== PEX11-3 Peroxisomal membrane protein 11-3, Oryza sativa ==

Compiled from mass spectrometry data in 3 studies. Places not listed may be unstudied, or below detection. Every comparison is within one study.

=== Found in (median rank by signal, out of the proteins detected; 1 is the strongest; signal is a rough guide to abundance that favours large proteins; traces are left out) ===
- seed	#3400 of 6000 (1 study)
- leaf	#4400 of 7500 (3 studies, 930 to 5100)

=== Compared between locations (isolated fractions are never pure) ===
- seed vs leaf [Oryza sativa]: 1.6x higher (n=3)